AaeL_AAEL006912 (AAEL006912-PA) in Aedes aegypti

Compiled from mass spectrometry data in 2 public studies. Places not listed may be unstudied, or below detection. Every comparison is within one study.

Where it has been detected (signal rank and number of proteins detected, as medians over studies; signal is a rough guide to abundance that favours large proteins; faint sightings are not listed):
midgut — rank 700 of 2900 (1 study)
Aag-2 cells (Aedes aegypti with Chikungunya virus) — rank 750 of 1300 (1 study)
Aag-2 cells — rank 810 of 1400 (1 study)